== 5577322 Uncharacterized protein, Aedes aegypti [Q17PC9] ==

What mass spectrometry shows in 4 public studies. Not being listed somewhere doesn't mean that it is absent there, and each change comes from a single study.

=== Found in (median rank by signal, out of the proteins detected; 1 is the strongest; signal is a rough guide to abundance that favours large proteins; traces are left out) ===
midgut	rank 340 of 2900 (1 study)
Aag-2 cells (Aedes aegypti with Chikungunya virus)	rank 450 of 1300 (1 study)
Aag-2 cells	rank 510 of 1400 (1 study)
larva	rank 550 of 860 (1 study)
testis (Aedes aegypti with Wolbachia pipientis)	rank 1600 of 2400 (1 study)